SARS1 (Serine--tRNA ligase, cytoplasmic), Bos taurus

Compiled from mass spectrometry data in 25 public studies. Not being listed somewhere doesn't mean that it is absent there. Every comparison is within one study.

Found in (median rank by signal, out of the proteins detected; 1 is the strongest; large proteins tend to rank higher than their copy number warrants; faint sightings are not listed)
- submandibular gland	#130 of 3100 (1 study)
- peripheral blood lymphocytes	#140 of 1900 (1 study)
- testis	#370 of 4400 (1 study)
- milk somatic cells	#220 of 1500 (1 study)
- anterior pituitary	#410 of 3800 (1 study)
- granulosa cells	#440 of 4100 (1 study)
- arcuate nucleus	#460 of 4300 (1 study)
- rumen epithelium	#430 of 3000 (1 study)
- MDBK cells	#510 of 3100 (1 study)
- MDBK cells (Bos taurus with Caprine alphaherpesvirus 1)	#520 of 3100 (1 study)
- liver	#280 of 720 (1 study)
- kidney	#810 of 5200 (1 study)
- corpus luteum	#500 of 1700 (1 study)
- cerebral cortex	#460 of 1200 (1 study)
- myoblasts	#960 of 4800 (1 study)
- blastocyst	#740 of 2200 (2 studies, 490 to 980)
- endometrial epithelial cells	#660 of 1700 (1 study)
- vitreous humor	#710 of 1200 (1 study)
- soft palate epithelial cells (Bos taurus with Foot-and-mouth disease virus)	#1200 of 2400 (1 study)
- cumulus cells	#1200 of 2100 (1 study)
- sperm	#990 of 1400 (1 study)

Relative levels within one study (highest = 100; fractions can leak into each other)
- oviduct decellularized extracellular matrix 100, ovarian medulla decellularized extracellular matrix 82, endometrium decellularized extracellular matrix 61, ovarian cortex decellularized extracellular matrix 44

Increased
- blastocyst vs 8-12 cell stage — pools of 4 in vivo-developed embryos from Holstein donor cows — 9.6x (n=4)
- heat inactivation after EV depletion vs no heat inactivation — small extracellular vesicles isolated by ultracentrifugation from foetal bovine serum — 2x (n=3)
- heat inactivation after EV depletion vs heat inactivation before EV depletion — small extracellular vesicles isolated by ultracentrifugation from foetal bovine serum — 1.6x (n=3)

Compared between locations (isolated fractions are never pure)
- outer cortex region 1 vs outer cortex region 2 — soluble fraction of lens cortex fiber cells from bovine lenses — 2x lower (n=4)
- ovarian cortex vs ovarian medulla — Bos taurus decellularized extracellular matrix — 1.8x lower (n=10)